**Eukaryotic translation initiation factor 3 subunit I (tif-34) in Neurospora crassa [Q7RXH4]**

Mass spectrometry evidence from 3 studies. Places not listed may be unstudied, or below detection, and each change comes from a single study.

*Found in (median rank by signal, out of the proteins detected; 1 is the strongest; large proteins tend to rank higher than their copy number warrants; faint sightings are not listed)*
- conidia — rank 410 of 3600 (1 study)
- cultured cells — rank 400 of 3200 (2 studies, 380 to 420)
- mycelium — rank 460 of 3600 (1 study)